**Proteins secreted by Leishmania donovani promastigotes into serum-free culture medium [1-210 of 630]**

Leishmania donovani, a cause of visceral leishmaniasis, was cultured as promastigotes, the form found in the sand fly, in a chemically defined medium without serum or proteins. After six days the parasites were removed by centrifugation and filtration, and the conditioned medium was concentrated and dialysed to collect excreted and secreted proteins. These proteins were separated by gel electrophoresis and identified by mass spectrometry.

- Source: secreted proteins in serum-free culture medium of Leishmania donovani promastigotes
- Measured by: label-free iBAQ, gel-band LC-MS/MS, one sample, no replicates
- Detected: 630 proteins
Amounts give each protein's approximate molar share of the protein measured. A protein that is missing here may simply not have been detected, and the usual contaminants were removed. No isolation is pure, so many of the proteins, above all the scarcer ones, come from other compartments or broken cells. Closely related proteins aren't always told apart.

Q9GP00 (Nucleoside diphosphate kinase): 140000 ppm; P21148 (Tubulin beta chain): 54000 ppm; A4H727 (Tubulin alpha chain): 31000 ppm; A4I058 (Endoribonuclease L-PSP (Pb5), putative): 29000 ppm; SMP-3 (Putative small myristoylated protein-3): 27000 ppm; Q71S89 (Superoxide dismutase): 24000 ppm; Q4QJ67 (Peptidyl-prolyl cis-trans isomerase): 23000 ppm; Q4QDL6 (Histone H2B): 23000 ppm; O43990 (Infective insect stage-specific protein): 23000 ppm; Q4JI42 (Promastigote surface antigen): 20000 ppm; A4HSP4 (Histone H4): 20000 ppm; gp63 (Leishmanolysin): 18000 ppm; A4I076 (NADP-dependent alcohol dehydrogenase, putative): 17000 ppm; Q6RYT3 (Tryparedoxin): 12000 ppm; TPR (Trypanothione reductase): 12000 ppm; Q4QFI3 (Histone H4): 12000 ppm; Pxn2 (Peroxidoxin 2): 11000 ppm; Q4Q7Y4 (Putative heat-shock protein hsp70): 10000 ppm; A4I2J4 (Uncharacterized protein): 10000 ppm; A4HW62 (Enolase): 10000 ppm.
V5RIA5 (Calmodulin-like protein): 8600 ppm; A4IA34 (DNA/RNA-binding protein Alba-like domain-containing protein): 8100 ppm; Q71S86 (Superoxide dismutase): 7500 ppm; A4I6Z4 (Prostaglandin f2-alpha synthase): 7300 ppm; LINJ_13_0090 (Putative carboxypeptidase): 7000 ppm; A4HYX1 (Calpain-like cysteine peptidase, putative): 6800 ppm; E9AGG5 (Surface membrane protein GP46): 6600 ppm; Q6S4V7 (Dihydrolipoyl dehydrogenase): 6300 ppm; A4ICW8 (Elongation factor 2): 6200 ppm; A4I0Y8 (IgE-dependent histamine-releasing factor, putative): 6000 ppm; A4I993 (Carboxypeptidase, putative): 5900 ppm; A4I0C0 (3-ketoacyl-CoA thiolase-like protein): 5900 ppm; A4HPQ9 (Adenosylhomocysteinase): 5800 ppm; LbrM01_V2.0740 (Probable eukaryotic initiation factor 4A): 5500 ppm; UB-EP52 (Ubiquitin-ribosomal protein eL40 fusion protein): 5500 ppm; E9AH84 (Inhibitor of cysteine peptidase): 5400 ppm; A7LIU4 (Pyruvate kinase): 5200 ppm; A4I1D2 (Peptidyl-prolyl cis-trans isomerase): 5200 ppm; SMP-1 (Putative small myristoylated protein-1): 5200 ppm; META1 (Infective insect stage-specific protein): 5000 ppm.
HSP70.1 (Heat shock 70-related protein 1, mitochondrial): 5000 ppm; E9B701 (Putative glycine cleavage system H protein): 4800 ppm; E9BPW4 (Heat shock protein 83-1): 4700 ppm; E9BBX4 (Calpain-like cysteine peptidase, putative): 4300 ppm; E9BCF2 (Tryparedoxin peroxidase): 4300 ppm; E9ALV8 (Putative tryparedoxin): 4200 ppm; Q9GQM5 (Cathepsin B cysteine protease): 4200 ppm; P36889 (Adenosylhomocysteinase): 4000 ppm; Q9GNC1 (Probable ubiquitin-conjugating enzyme e2-17 kDa): 3900 ppm; A4I8S7 (Uncharacterized protein): 3600 ppm; Q4Q1Y2 (Putative 40S ribosomal protein S18): 3600 ppm; E9BGL2 (Nucleoside_2-deoxyribosyltransferase_putative/Pfa m:PF05014): 3500 ppm; A4I212 (Glutathione peroxidase): 3500 ppm; Q3C165 (Glucose-6-phosphate isomerase): 3500 ppm; A4HSK5 (S-methyl-5-thioadenosine phosphorylase): 3500 ppm; LMJF_24_0850 (Triosephosphate isomerase): 3500 ppm; E9BU45 (14-3-3 protein-like protein): 3400 ppm; Q4QBH2 (Peroxidoxin): 3300 ppm; A4HUD9 (Mitochondrial isocitrate dehydrogenase): 3300 ppm; A4HSL8 (Dipeptidyl-peptidase III, putative): 3300 ppm.
Q4Q5Y0 (Putative ADP-ribosylation factor): 3300 ppm; E9ARD0 (Elongation factor 1-alpha): 3000 ppm; E9BCS9 (Transaldolase): 3000 ppm; Q4Q7Y7 (Activated protein kinase c receptor): 3000 ppm; A4I7K4 (ATP-dependent RNA helicase, putative): 2900 ppm; E9BH82 (3-hydroxy-3-methylglutaryl-CoA synthase, putative): 2900 ppm; LinJ18.0690 (Probable citrate synthase, mitochondrial): 2900 ppm; Q4JHM7 (Histone H2B): 2800 ppm; LINJ_11_0640 (Putative aminopeptidase): 2800 ppm; A4ICA5 (Putative histidine secretory acid phosphatase): 2700 ppm; A4I4A3 (Cofilin-like protein): 2700 ppm; A4HT65 (Maoc family dehydratase-like protein): 2600 ppm; NSNH (Inosine-uridine preferring nucleoside hydrolase): 2500 ppm; A4I1P9 (Putative 2,4-dihydroxyhept-2-ene-1,7-dioic acid aldolase): 2500 ppm; Q4Q9A5 (Putative 40S ribosomal protein S16): 2500 ppm; E9AGU0 (Phosphoglycerate kinase): 2400 ppm; A4I971 (Macrophage migration inhibitory factor-like protein): 2300 ppm; E9AG92 (Uncharacterized protein): 2300 ppm; A4IAX3 (Proteasome activator protein pa26, putative): 2300 ppm; CGC21_12120 (Cytoskeleton-associated protein CAP5.5, putative): 2200 ppm.
Q8I7Z7 (Protein disulfide isomerase): 2200 ppm; A4I307 (GMP phosphodiesterase delta subunit domain-containing protein): 2100 ppm; A4HS26 (Putative beta-fructofuranosidase): 2100 ppm; A4I5W4 (Uncharacterized protein): 2100 ppm; TXN2 (Tryparedoxin): 2100 ppm; CGC21_32100 (Thimet oligopeptidase, putative): 2100 ppm; E9AHQ2 (Succinyl-CoA:3-ketoacid-coenzyme A transferase): 2100 ppm; E9BBD0 (Lectin, putative): 2100 ppm; LMJF_28_2910 (Glutamate dehydrogenase): 2100 ppm; LMJF_03_0200 (Putative delta-1-pyrroline-5-carboxylate dehydrogenase): 2100 ppm; E9AHZ7 (2,3-bisphosphoglycerate-independent phosphoglycerate mutase): 2000 ppm; Q4Q349 (P25-alpha): 2000 ppm; RPS25 (Small ribosomal subunit protein eS25): 2000 ppm; Q4Q8G4 (Putative ribosomal protein S20): 2000 ppm; Q4QFZ6 (Ubiquitin-conjugating enzyme-like protein): 1900 ppm; A4ID39 (Cysteine synthase): 1900 ppm; Q4QHC9 (Putative nuclear transport factor 2): 1900 ppm; A4I1L9 (Pyruvate dehydrogenase E1 beta subunit, putative): 1800 ppm; Q4Q9V1 (GTP-binding nuclear protein): 1800 ppm; LMJF_18_1380 (Putative pyruvate dehydrogenase E1 component alpha subunit): 1800 ppm.
E9BDN2 (Aconitate hydratase): 1700 ppm; A4IDG8 (Phosphomannomutase): 1700 ppm; LMXM_23_1580 (Nucleoside 2-deoxyribosyltransferase): 1700 ppm; MIF2 (Macrophage migration inhibitory factor-like protein): 1700 ppm; Q4QFX2 (Putative inosine-guanine nucleoside hydrolase): 1600 ppm; Q4QDF8 (Putative histone H3 variant): 1600 ppm; Q4Q140 (Putative 40S ribosomal protein S27-1): 1600 ppm; A4I996 (Aminopeptidase, putative): 1600 ppm; Q4Q8H1 (40S ribosomal protein S14): 1600 ppm; A4I421 (Malate dehydrogenase): 1600 ppm; A4HUK1 (Peptidylprolyl isomerase): 1500 ppm; A4HW72 (Uncharacterized protein): 1500 ppm; E9AGK4 (Pyrroline-5-carboxylate reductase): 1400 ppm; Q4QEX4 (Putative 60S ribosomal protein L21): 1300 ppm; E9BIK7 (Hypothetical_protein_conserved): 1300 ppm; E9BSX3 (CS domain family protein): 1300 ppm; E9BUX4 (2, 3-diketo-5-methylthio-1-phosphopentane phosphatase): 1300 ppm; E9BBK0 (Uncharacterized protein): 1300 ppm; A4ID08 (Eukaryotic translation initiation factor 3 subunit I): 1300 ppm; CYPA (Peptidyl-prolyl cis-trans isomerase): 1300 ppm.
E9AGR8 (p45): 1300 ppm; LMJF_21_1700 (Proteasome subunit alpha type): 1300 ppm; A4I0S4 (Triosephosphate isomerase): 1200 ppm; A4HZI9 (Proteasome subunit alpha type): 1200 ppm; A4I2Y7 (Glycosomal phosphoenolpyruvate carboxykinase, putative): 1200 ppm; LMJF_15_1450 (Proliferating cell nuclear antigen): 1200 ppm; A4I1K7 (JAB1/MPN/MOV34 metalloenzyme domain-containing protein): 1200 ppm; A4ID83 (Succinate-CoA ligase subunit beta): 1200 ppm; ald (Fructose-bisphosphate aldolase): 1200 ppm; E9B6Q7 (60S ribosomal protein L23, putative): 1200 ppm; RPL14 (Large ribosomal subunit protein eL14): 1100 ppm; C7EX18 (Leishmanolysin): 1100 ppm; P36982 (Protein phosphatase 2C): 1100 ppm; A4I426 (Glutamate dehydrogenase): 1100 ppm; LMJF_18_1640 (Paraflagellar rod component): 1100 ppm; A4I574 (Aspartyl-tRNA synthetase, putative): 1100 ppm; RPL30 (Large ribosomal subunit protein eL30): 1100 ppm; A4HU23 (Uncharacterized protein): 1100 ppm; A4K7S4 (p4 nuclease): 1000 ppm; LMJF_36_1600 (Proteasome subunit alpha type): 1000 ppm.
A4I8P2 (Thiol-dependent reductase 1): 1000 ppm; E9AHJ2 (Putative paraflagellar rod protein 1D): 1000 ppm; E9B665 (60S ribosomal protein L5, putative): 1000 ppm; Q9NED4 (Putative ubiquitin-conjugating enzyme e2): 960 ppm; H9D0Z4 (Aspartate carbamoyltransferase): 960 ppm; A4HWZ0 (Sucrose-phosphate synthase-like protein): 950 ppm; Q4QCE1 (Putative 60S Ribosomal protein L36): 950 ppm; A4I7Q0 (PTBP1-like RNA recognition motif 2 domain-containing protein): 940 ppm; E9ALD8 (40S ribosomal protein S19-like protein): 920 ppm; A4HYI1 (Peptidylprolyl isomerase): 910 ppm; CGC21_32995 (Carboxypeptidase, putative): 910 ppm; A4ICB5 (Prolyl oligopeptidase, putative): 910 ppm; Q8WT31 (Cysteine proteinase): 910 ppm; B8Y658 (C-1-tetrahydrofolate synthase, cytoplasmic, putative): 890 ppm; A4HVW1 (Uncharacterized protein): 890 ppm; E9BJW8 (Eukaryotic translation initiation factor 3 subunit E): 880 ppm; LINJ_24_2150 (Transketolase): 880 ppm; A2CIQ7 (Fumarate hydratase): 850 ppm; LMJF_13_0160 (Cyclic nucleotide-binding domain-containing protein): 840 ppm; E9AFE7 (Cystathione gamma lyase, putative): 830 ppm.
B3VA16 (Protein disulfide-isomerase): 820 ppm; A4I082 (Aldose 1-epimerase-like protein): 820 ppm; A4I1F4 (Aldehyde dehydrogenase, mitochondrial): 820 ppm; Q18L52 (Phosphogluconate dehydrogenase): 810 ppm; LMJF_29_1310 (Putative carnitine/choline acetyltransferase): 800 ppm; asat (Aspartate aminotransferase): 800 ppm; LMXM_25_0720 (Eukaryotic translation initiation factor 5A): 800 ppm; Q4QIP1 (Putative 60S ribosomal protein L7a): 790 ppm; LmjF36.5010 (Small ribosomal subunit protein uS2): 770 ppm; A4I1Z8 (Protein disulfide isomerase, putative): 760 ppm; A4HWJ8 (60S ribosomal protein L6): 760 ppm; LMJF_27_0190 (Proteasome endopeptidase complex): 760 ppm; Q4QGU1 (Proteasome subunit beta type): 750 ppm; A4HX65 (Uncharacterized protein): 750 ppm; Q2PD92 (Aspartate aminotransferase): 750 ppm; C9EF60 (Oligopeptidase B): 750 ppm; Q4Q449 (Putative mitogen activated protein kinase): 730 ppm; E9AST7 (Proteasome subunit beta type): 730 ppm; Q4QIC2 (Putative small ubiquitin protein): 720 ppm; Q4Q271 (Stress-inducible protein STI1 homolog): 710 ppm.
A4ICK8 (Fructose-bisphosphate aldolase): 700 ppm; Q4Q2E3 (Nucleolar protein family a member-like protein): 690 ppm; E9AGF0 (Alanine aminotransferase): 690 ppm; Q4QGW3 (Putative 40S ribosomal protein S15A): 680 ppm; A4I4I8 (Putative carnitine/choline acetyltransferase): 660 ppm; E9AHK3 (S-adenosylmethionine synthase): 650 ppm; LMJF_16_1310 (Cytochrome c): 650 ppm; A4HY08 (Pyruvate dehydrogenase E1 component alpha subunit, putative): 650 ppm; A4ICW2 (Eukaryotic translation initiation factor 3 subunit L): 640 ppm; E9BF15 (Hemoglobin receptor): 630 ppm; LINJ_20_0980 (Acireductone dioxygenase): 630 ppm; LBRM_11_0410 (Putative aminopeptidase): 630 ppm; Q4QAA9 (Putative 60S ribosomal protein L12): 630 ppm; A0A1E1IQW8 (Proteasome alpha 7 subunit, putative): 630 ppm; Q4QC89 (Putative 40S ribosomal protein S23): 620 ppm; Q4QH45 (14-3-3 protein II): 620 ppm; Q4Q557 (CSN8/PSMD8/EIF3K domain-containing protein): 620 ppm; RPS6 (Small ribosomal subunit protein eS6): 610 ppm; Q95PT4 (Myo-inositol-1-phosphate synthase): 610 ppm; Q9NGK2 (40S ribosomal protein S24): 600 ppm.
E9BUU4 (Isoleucyl-tRNA synthetase, putative): 600 ppm; A4HWU8 (Uncharacterized protein): 590 ppm; E9BPH9 (Uncharacterized protein): 590 ppm; A4IAL6 (Proteasome subunit beta type): 590 ppm; P27891 (Histone H2A.1): 580 ppm; A4HC04 (Putative RNA helicase): 580 ppm; E9BTK8 (Translation elongation factor 1-beta, putative): 570 ppm; A4I436 (Glucose 6-phosphate N-acetyltransferase, putative): 550 ppm; E9AWR7 (Malic enzyme): 550 ppm; Q4Q504 (Putative ribosomal protein L27): 540 ppm.

Nucleoside diphosphate kinase leads by a wide margin, followed by tubulins, a small myristoylated protein, superoxide dismutase, cyclophilin and histones. Known secreted and surface factors such as the metacyclic marker META1 (infective insect stage-specific protein), promastigote surface antigen, GP63 leishmanolysin and GP46 are also present. Many cytosolic proteins are found in Leishmania secretions, partly through exosomes, and some may come from lysed parasites.